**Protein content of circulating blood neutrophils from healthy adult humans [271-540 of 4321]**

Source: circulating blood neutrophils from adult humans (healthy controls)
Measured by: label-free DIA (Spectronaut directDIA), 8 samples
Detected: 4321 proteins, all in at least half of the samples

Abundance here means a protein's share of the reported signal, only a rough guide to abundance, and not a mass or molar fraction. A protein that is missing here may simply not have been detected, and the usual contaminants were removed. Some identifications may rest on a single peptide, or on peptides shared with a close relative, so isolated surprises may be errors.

| rank | symbol | protein name | abundance (%) |
| --- | --- | --- | --- |
| 271 | RAB13 | Ras-related protein Rab-13 | 0.025 |
| 272 | PDCD6IP | Programmed cell death 6-interacting protein | 0.025 |
| 273 | ACSL1 | Long-chain-fatty-acid--CoA ligase 1 | 0.025 |
| 274 | CS | Citrate synthase, mitochondrial | 0.025 |
| 275 | PLS3 | Plastin-3 | 0.025 |
| 276 | ANPEP | Aminopeptidase N | 0.024 |
| 277 | CTSC | Dipeptidyl peptidase 1 | 0.024 |
| 278 | GMFG | Glia maturation factor gamma | 0.024 |
| 279 | PRKCSH | Glucosidase 2 subunit beta | 0.024 |
| 280 | LAMP2 | Lysosome-associated membrane glycoprotein 2 | 0.024 |
| 281 | HCK | Tyrosine-protein kinase HCK | 0.024 |
| 282 | FCN1 | Ficolin-1 | 0.024 |
| 283 | HSD17B11 | Estradiol 17-beta-dehydrogenase 11 | 0.024 |
| 284 | ERLIN2 | Erlin-2 | 0.024 |
| 285 | GLIPR2 | Golgi-associated plant pathogenesis-related protein 1 | 0.024 |
| 286 | ATP6V1A | V-type proton ATPase catalytic subunit A | 0.023 |
| 287 | PPP1CA | Serine/threonine-protein phosphatase PP1-alpha catalytic subunit | 0.023 |
| 288 | KPNB1 | Importin subunit beta-1 | 0.023 |
| 289 | PRKCD | Protein kinase C delta type | 0.023 |
| 290 | ACLY | ATP-citrate synthase | 0.023 |
| 291 | NPC2 | NPC intracellular cholesterol transporter 2 | 0.023 |
| 292 | HADHA | Trifunctional enzyme subunit alpha, mitochondrial | 0.023 |
| 293 | CTSS | Cathepsin S | 0.023 |
| 294 | HSPA9 | Stress-70 protein, mitochondrial | 0.023 |
| 295 | PSME1 | Proteasome activator complex subunit 1 | 0.023 |
| 296 | TMPO | Lamina-associated polypeptide 2, isoforms beta/gamma | 0.023 |
| 297 | GSR | Glutathione reductase, mitochondrial | 0.023 |
| 298 | PRDX3 | Thioredoxin-dependent peroxide reductase, mitochondrial | 0.022 |
| 299 | PCBP1 | Poly(rC)-binding protein 1 | 0.022 |
| 300 | HDGF | Hepatoma-derived growth factor | 0.022 |
| 301 | TCIRG1 | V-type proton ATPase 116 kDa subunit a 3 | 0.022 |
| 302 | DNM2 | Dynamin-2 | 0.022 |
| 303 | CD177 | CD177 antigen | 0.022 |
| 304 | PGM2 | Phosphopentomutase | 0.022 |
| 305 | EIF4A1 | Eukaryotic initiation factor 4A-I | 0.021 |
| 306 | SLC25A5 | ADP/ATP translocase 2 | 0.021 |
| 307 | TOR1AIP1 | Torsin-1A-interacting protein 1 | 0.021 |
| 308 | HNRNPD | Heterogeneous nuclear ribonucleoprotein D0 | 0.021 |
| 309 | HNRNPH1 | Heterogeneous nuclear ribonucleoprotein H | 0.021 |
| 310 | IQGAP2 | Ras GTPase-activating-like protein IQGAP2 | 0.021 |
| 311 | HK1 | Hexokinase-1 | 0.021 |
| 312 | TUBB2A | Tubulin beta-2A chain | 0.021 |
| 313 | DCTN4 | Dynactin subunit 4 | 0.021 |
| 314 | SORL1 | Sortilin-related receptor | 0.021 |
| 315 | NAGK | N-acetyl-D-glucosamine kinase | 0.02 |
| 316 | HNRNPA3 | Heterogeneous nuclear ribonucleoprotein A3 | 0.02 |
| 317 | TCN1 | Transcobalamin-1 | 0.02 |
| 318 | STXBP2 | Syntaxin-binding protein 2 | 0.02 |
| 319 | ACTA2 | Actin, aortic smooth muscle | 0.02 |
| 320 | XRCC5 | X-ray repair cross-complementing protein 5 | 0.02 |
| 321 | RAB2A | Ras-related protein Rab-2A | 0.02 |
| 322 | SIRPA | Tyrosine-protein phosphatase non-receptor type substrate 1 | 0.02 |
| 323 | SDCBP | Syntenin-1 | 0.02 |
| 324 | AMPD3 | AMP deaminase 3 | 0.02 |
| 325 | SYK | Tyrosine-protein kinase SYK | 0.02 |
| 326 | APEX1 | DNA repair nuclease/redox regulator APEX1 | 0.02 |
| 327 | ORM1 | Alpha-1-acid glycoprotein 1 | 0.019 |
| 328 | CPNE2 | Copine-2 | 0.019 |
| 329 | PFKL | ATP-dependent 6-phosphofructokinase, liver type | 0.019 |
| 330 | PCBP2 | Poly(rC)-binding protein 2 | 0.019 |
| 331 | PRAM1 | PML-RARA-regulated adapter molecule 1 | 0.019 |
| 332 | ALDOC | Fructose-bisphosphate aldolase C | 0.019 |
| 333 | ARL8B | ADP-ribosylation factor-like protein 8B | 0.019 |
| 334 | ATP6V1B2 | V-type proton ATPase subunit B, brain isoform | 0.019 |
| 335 | DOCK8 | Dedicator of cytokinesis protein 8 | 0.019 |
| 336 | YWHAH | 14-3-3 protein eta | 0.019 |
| 337 | IL16 | Pro-interleukin-16 | 0.019 |
| 338 | ARHGEF1 | Rho guanine nucleotide exchange factor 1 | 0.019 |
| 339 | DHX9 | ATP-dependent RNA helicase A | 0.019 |
| 340 | NPEPPS | Puromycin-sensitive aminopeptidase | 0.019 |
| 341 | PTX3 | Pentraxin-related protein PTX3 | 0.018 |
| 342 | PLCG2 | 1-phosphatidylinositol 4,5-bisphosphate phosphodiesterase gamma-2 | 0.018 |
| 343 | DHRS7 | Dehydrogenase/reductase SDR family member 7 | 0.018 |
| 344 | CCT8 | T-complex protein 1 subunit theta | 0.018 |
| 345 | CR1 | Complement receptor type 1 | 0.018 |
| 346 | NONO | Non-POU domain-containing octamer-binding protein | 0.018 |
| 347 | RPLP2 | Large ribosomal subunit protein P2 | 0.018 |
| 348 | FLNB | Filamin-B | 0.018 |
| 349 | DDX17 | Probable ATP-dependent RNA helicase DDX17 | 0.018 |
| 350 | IFI16 | Gamma-interferon-inducible protein 16 | 0.018 |
| 351 | BIN2 | Bridging integrator 2 | 0.018 |
| 352 | CORO7 | Coronin-7 | 0.018 |
| 353 | CTSD | Cathepsin D | 0.018 |
| 354 | SLC2A3 | Solute carrier family 2, facilitated glucose transporter member 3 | 0.018 |
| 355 | SERPINB8 | Serpin B8 | 0.017 |
| 356 | EEF1G | Elongation factor 1-gamma | 0.017 |
| 357 | SUN2 | SUN domain-containing protein 2 | 0.017 |
| 358 | RTN4 | Reticulon-4 | 0.017 |
| 359 | FLII | Protein flightless-1 homolog | 0.017 |
| 360 | RAB5A | Ras-related protein Rab-5A | 0.017 |
| 361 | CYFIP2 | Cytoplasmic FMR1-interacting protein 2 | 0.017 |
| 362 | QSOX1 | Sulfhydryl oxidase 1 | 0.017 |
| 363 | YWHAE | 14-3-3 protein epsilon | 0.017 |
| 364 | VPS35 | Vacuolar protein sorting-associated protein 35 | 0.017 |
| 365 | RAB14 | Ras-related protein Rab-14 | 0.017 |
| 366 | NAPRT | Nicotinate phosphoribosyltransferase | 0.017 |
| 367 | PTPRJ | Receptor-type tyrosine-protein phosphatase eta | 0.016 |
| 368 | ACTN2 | Alpha-actinin-2 | 0.016 |
| 369 | GYS1 | Glycogen [starch] synthase, muscle | 0.016 |
| 370 | GRB2 | Growth factor receptor-bound protein 2 | 0.016 |
| 371 | EIF5A | Eukaryotic translation initiation factor 5A-1 | 0.016 |
| 372 | ARL6IP5 | PRA1 family protein 3 | 0.016 |
| 373 | LMAN2 | Vesicular integral-membrane protein VIP36 | 0.016 |
| 374 | NHERF1 | Na(+)/H(+) exchange regulatory cofactor NHE-RF1 | 0.016 |
| 375 | YWHAQ | 14-3-3 protein theta | 0.016 |
| 376 | HADHB | Trifunctional enzyme subunit beta, mitochondrial | 0.016 |
| 377 | PCMT1 | Protein-L-isoaspartate(D-aspartate) O-methyltransferase | 0.016 |
| 378 | AHCY | Adenosylhomocysteinase | 0.016 |
| 379 | NCL | Nucleolin | 0.016 |
| 380 | HSPA2 | Heat shock-related 70 kDa protein 2 | 0.016 |
| 381 | HBB | Hemoglobin subunit beta | 0.015 |
| 382 | ARHGAP1 | Rho GTPase-activating protein 1 | 0.015 |
| 383 | COPA | Coatomer subunit alpha | 0.015 |
| 384 | NBEAL2 | Neurobeachin-like protein 2 | 0.015 |
| 385 | AP1B1 | AP-1 complex subunit beta-1 | 0.015 |
| 386 | RAB1A | Ras-related protein Rab-1A | 0.015 |
| 387 | FCGR3A | Low affinity immunoglobulin gamma Fc region receptor III-A | 0.015 |
| 388 | TPP1 | Tripeptidyl-peptidase 1 | 0.015 |
| 389 | SNRNP200 | U5 small nuclear ribonucleoprotein 200 kDa helicase | 0.015 |
| 390 | GNB1 | Guanine nucleotide-binding protein G(I)/G(S)/G(T) subunit beta-1 | 0.015 |
| 391 | ARRB2 | Beta-arrestin-2 | 0.015 |
| 392 | ANXA7 | Annexin A7 | 0.015 |
| 393 | ERO1A | ERO1-like protein alpha | 0.015 |
| 394 | PRCP | Lysosomal Pro-X carboxypeptidase | 0.015 |
| 395 | GRN | Progranulin | 0.015 |
| 396 | RAB11FIP1 | Rab11 family-interacting protein 1 | 0.015 |
| 397 | CPNE1 | Copine-1 | 0.015 |
| 398 | PDIA6 | Protein disulfide-isomerase A6 | 0.015 |
| 399 | PAK2 | Serine/threonine-protein kinase PAK 2 | 0.014 |
| 400 | CORO1C | Coronin-1C | 0.014 |
| 401 | UGGT1 | UDP-glucose:glycoprotein glucosyltransferase 1 | 0.014 |
| 402 | RAB44 | Ras-related protein Rab-44 | 0.014 |
| 403 | PYCARD | Apoptosis-associated speck-like protein containing a CARD | 0.014 |
| 404 | HNRNPL | Heterogeneous nuclear ribonucleoprotein L | 0.014 |
| 405 | LYN | Tyrosine-protein kinase Lyn | 0.014 |
| 406 | GGH | Gamma-glutamyl hydrolase | 0.014 |
| 407 | INPP5D | Phosphatidylinositol 3,4,5-trisphosphate 5-phosphatase 1 | 0.014 |
| 408 | ASAH1 | Acid ceramidase | 0.014 |
| 409 | ILF3 | Interleukin enhancer-binding factor 3 | 0.014 |
| 410 | NSF | Vesicle-fusing ATPase | 0.014 |
| 411 | ARHGAP25 | Rho GTPase-activating protein 25 | 0.013 |
| 412 | SMCHD1 | Structural maintenance of chromosomes flexible hinge domain-containing protein 1 | 0.013 |
| 413 | SLC25A3 | Solute carrier family 25 member 3 | 0.013 |
| 414 | PLEK | Pleckstrin | 0.013 |
| 415 | TWF2 | Twinfilin-2 | 0.013 |
| 416 | CAND1 | Cullin-associated NEDD8-dissociated protein 1 | 0.013 |
| 417 | RAB10 | Ras-related protein Rab-10 | 0.013 |
| 418 | WAS | Actin nucleation-promoting factor WAS | 0.013 |
| 419 | SH3BGRL3 | SH3 domain-binding glutamic acid-rich-like protein 3 | 0.013 |
| 420 | TUFM | Elongation factor Tu, mitochondrial | 0.013 |
| 421 | DES | Desmin | 0.013 |
| 422 | TSPO | Translocator protein | 0.013 |
| 423 | PEBP1 | Phosphatidylethanolamine-binding protein 1 | 0.013 |
| 424 | HNRNPUL2 | Heterogeneous nuclear ribonucleoprotein U-like protein 2 | 0.013 |
| 425 | ALDH2 | Aldehyde dehydrogenase, mitochondrial | 0.013 |
| 426 | S100A12 | Protein S100-A12 | 0.013 |
| 427 | H3-3A | Histone H3.3 | 0.013 |
| 428 | RCSD1 | CapZ-interacting protein | 0.013 |
| 429 | MYH11 | Myosin-11 | 0.013 |
| 430 | MYADM | Myeloid-associated differentiation marker | 0.013 |
| 431 | PADI1 | Protein-arginine deiminase type-1 | 0.013 |
| 432 | FTL | Ferritin light chain | 0.013 |
| 433 | RPN2 | Dolichyl-diphosphooligosaccharide--protein glycosyltransferase subunit 2 | 0.013 |
| 434 | LMNB2 | Lamin-B2 | 0.013 |
| 435 | GBE1 | 1,4-alpha-glucan-branching enzyme | 0.013 |
| 436 | PTBP1 | Polypyrimidine tract-binding protein 1 | 0.013 |
| 437 | PRKAR1A | cAMP-dependent protein kinase type I-alpha regulatory subunit | 0.013 |
| 438 | GUSB | Beta-glucuronidase | 0.013 |
| 439 | AGL | Glycogen debranching enzyme | 0.012 |
| 440 | ESD | S-formylglutathione hydrolase | 0.012 |
| 441 | RALB | Ras-related protein Ral-B | 0.012 |
| 442 | PSMA1 | Proteasome subunit alpha type-1 | 0.012 |
| 443 | STK4 | Serine/threonine-protein kinase 4 | 0.012 |
| 444 | ME2 | NAD-dependent malic enzyme, mitochondrial | 0.012 |
| 445 | SRSF1 | Serine/arginine-rich splicing factor 1 | 0.012 |
| 446 | CYB5R3 | NADH-cytochrome b5 reductase 3 | 0.012 |
| 447 | MTHFD1 | C-1-tetrahydrofolate synthase, cytoplasmic | 0.012 |
| 448 | ELMO1 | Engulfment and cell motility protein 1 | 0.012 |
| 449 | CFP | Properdin | 0.012 |
| 450 | CAPNS1 | Calpain small subunit 1 | 0.012 |
| 451 | LRRK2 | Leucine-rich repeat serine/threonine-protein kinase 2 | 0.012 |
| 452 | FABP5 | Fatty acid-binding protein 5 | 0.012 |
| 453 | EEA1 | Early endosome antigen 1 | 0.012 |
| 454 | PPP2R1A | Serine/threonine-protein phosphatase 2A 65 kDa regulatory subunit A alpha isoform | 0.012 |
| 455 | NPM1 | Nucleophosmin | 0.012 |
| 456 | SMARCA5 | SWI/SNF-related matrix-associated actin-dependent regulator of chromatin subfamily A member 5 | 0.012 |
| 457 | CCT3 | T-complex protein 1 subunit gamma | 0.012 |
| 458 | ARAP1 | Arf-GAP with Rho-GAP domain, ANK repeat and PH domain-containing protein 1 | 0.012 |
| 459 | ATP8A1 | Phospholipid-transporting ATPase IA | 0.012 |
| 460 | ARHGAP4 | Rho GTPase-activating protein 4 | 0.012 |
| 461 | TF | Serotransferrin | 0.012 |
| 462 | SACM1L | Phosphatidylinositol-3-phosphatase SAC1 | 0.012 |
| 463 | SYNE2 | Nesprin-2 | 0.012 |
| 464 | CCT4 | T-complex protein 1 subunit delta | 0.012 |
| 465 | COMT | Catechol O-methyltransferase | 0.012 |
| 466 | RAB3D | Ras-related protein Rab-3D | 0.012 |
| 467 | DEK | Protein DEK | 0.012 |
| 468 | SULT1A1 | Sulfotransferase 1A1 | 0.012 |
| 469 | CPPED1 | Serine/threonine-protein phosphatase CPPED1 | 0.012 |
| 470 | MAPK1 | Mitogen-activated protein kinase 1 | 0.012 |
| 471 | NAPA | Alpha-soluble NSF attachment protein | 0.012 |
| 472 | STK10 | Serine/threonine-protein kinase 10 | 0.011 |
| 473 | EML2 | Echinoderm microtubule-associated protein-like 2 | 0.011 |
| 474 | MBOAT7 | Membrane-bound acylglycerophosphatidylinositol O-acyltransferase MBOAT7 | 0.011 |
| 475 | HYDIN | Hydrocephalus-inducing protein homolog | 0.011 |
| 476 | HSPA4 | Heat shock 70 kDa protein 4 | 0.011 |
| 477 | PDIA4 | Protein disulfide-isomerase A4 | 0.011 |
| 478 | SKAP2 | Src kinase-associated phosphoprotein 2 | 0.011 |
| 479 | STIP1 | Stress-induced-phosphoprotein 1 | 0.011 |
| 480 | IDH1 | Isocitrate dehydrogenase [NADP] cytoplasmic | 0.011 |
| 481 | MBOAT1 | Membrane-bound glycerophospholipid O-acyltransferase 1 | 0.011 |
| 482 | CCT7 | T-complex protein 1 subunit eta | 0.011 |
| 483 | IGHG1 | Immunoglobulin heavy constant gamma 1 | 0.011 |
| 484 | SERPINB6 | Serpin B6 | 0.011 |
| 485 | STMN1 | Stathmin | 0.011 |
| 486 | LAMP1 | Lysosome-associated membrane glycoprotein 1 | 0.011 |
| 487 | PDXK | Pyridoxal kinase | 0.011 |
| 488 | NUCB1 | Nucleobindin-1 | 0.011 |
| 489 | MAP2K1 | Dual specificity mitogen-activated protein kinase kinase 1 | 0.011 |
| 490 | WARS1 | Tryptophan--tRNA ligase, cytoplasmic | 0.011 |
| 491 | TMOD3 | Tropomodulin-3 | 0.011 |
| 492 | TCP1 | T-complex protein 1 subunit alpha | 0.011 |
| 493 | CCT6A | T-complex protein 1 subunit zeta | 0.011 |
| 494 | TOP2B | DNA topoisomerase 2-beta | 0.011 |
| 495 | ANP32E | Acidic leucine-rich nuclear phosphoprotein 32 family member E | 0.01 |
| 496 | PRPF8 | Pre-mRNA-processing-splicing factor 8 | 0.01 |
| 497 | PSMA7 | Proteasome subunit alpha type-7 | 0.01 |
| 498 | MAPRE1 | Microtubule-associated protein RP/EB family member 1 | 0.01 |
| 499 | RP2 | Protein XRP2 | 0.01 |
| 500 | CCT2 | T-complex protein 1 subunit beta | 0.01 |
| 501 | MIF | Macrophage migration inhibitory factor | 0.01 |
| 502 | LRRFIP1 | Leucine-rich repeat flightless-interacting protein 1 | 0.01 |
| 503 | GLB1 | Beta-galactosidase | 0.01 |
| 504 | NIBAN1 | Protein Niban 1 | 0.01 |
| 505 | ARHGAP45 | Rho GTPase-activating protein 45 | 0.01 |
| 506 | BCAP31 | B-cell receptor-associated protein 31 | 0.01 |
| 507 | GNS | N-acetylglucosamine-6-sulfatase | 0.01 |
| 508 | OLR1 | Oxidized low-density lipoprotein receptor 1 | 0.0099 |
| 509 | HNRNPH3 | Heterogeneous nuclear ribonucleoprotein H3 | 0.0099 |
| 510 | SMC3 | Structural maintenance of chromosomes protein 3 | 0.0099 |
| 511 | ACADVL | Very long-chain specific acyl-CoA dehydrogenase, mitochondrial | 0.0098 |
| 512 | ACTR1A | Alpha-centractin | 0.0098 |
| 513 | ESYT1 | Extended synaptotagmin-1 | 0.0098 |
| 514 | RAB21 | Ras-related protein Rab-21 | 0.0098 |
| 515 | GPD2 | Glycerol-3-phosphate dehydrogenase, mitochondrial | 0.0098 |
| 516 | APEH | Acylamino-acid-releasing enzyme | 0.0098 |
| 517 | ATG7 | Ubiquitin-like modifier-activating enzyme ATG7 | 0.0097 |
| 518 | EZR | Ezrin | 0.0096 |
| 519 | C5AR1 | C5a anaphylatoxin chemotactic receptor 1 | 0.0096 |
| 520 | NUMA1 | Nuclear mitotic apparatus protein 1 | 0.0096 |
| 521 | ALDH3B1 | Aldehyde dehydrogenase family 3 member B1 | 0.0096 |
| 522 | MICAL1 | [F-actin]-monooxygenase MICAL1 | 0.0096 |
| 523 | NLRC4 | NLR family CARD domain-containing protein 4 | 0.0095 |
| 524 | APBB1IP | Amyloid beta A4 precursor protein-binding family B member 1-interacting protein | 0.0095 |
| 525 | CTSZ | Cathepsin Z | 0.0095 |
| 526 | SRSF3 | Serine/arginine-rich splicing factor 3 | 0.0095 |
| 527 | COPB1 | Coatomer subunit beta | 0.0095 |
| 528 | VPS4B | Vacuolar protein sorting-associated protein 4B | 0.0095 |
| 529 | SCP2 | Sterol carrier protein 2 | 0.0095 |
| 530 | GDI1 | Rab GDP dissociation inhibitor alpha | 0.0095 |
| 531 | FOLR3 | Folate receptor gamma | 0.0094 |
| 532 | DDOST | Dolichyl-diphosphooligosaccharide--protein glycosyltransferase 48 kDa subunit | 0.0094 |
| 533 | RBMX | RNA-binding motif protein, X chromosome | 0.0094 |
| 534 | CSK | Tyrosine-protein kinase CSK | 0.0094 |
| 535 | HSD17B12 | Very-long-chain 3-oxoacyl-CoA reductase | 0.0093 |
| 536 | SYNCRIP | Heterogeneous nuclear ribonucleoprotein Q | 0.0092 |
| 537 | RAB18 | Ras-related protein Rab-18 | 0.0092 |
| 538 | ADD3 | Gamma-adducin | 0.0092 |
| 539 | IGF2R | Cation-independent mannose-6-phosphate receptor | 0.0092 |
| 540 | GNAI3 | Guanine nucleotide-binding protein G(i) subunit alpha-3 | 0.0092 |